## Equus caballus SF3B6 Splicing factor 3b subunit 6

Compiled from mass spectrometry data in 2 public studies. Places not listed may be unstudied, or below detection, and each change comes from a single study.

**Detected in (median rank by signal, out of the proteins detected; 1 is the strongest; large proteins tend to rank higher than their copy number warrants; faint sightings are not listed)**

- myofibroblasts; rank 2000 of 3200 (1 study)
- deep digital flexor tendon; rank 2400 of 3900 (1 study)
- superficial digital flexor tendon; rank 2700 of 4600 (1 study)
- common digital extensor tendon; rank 2700 of 3800 (1 study)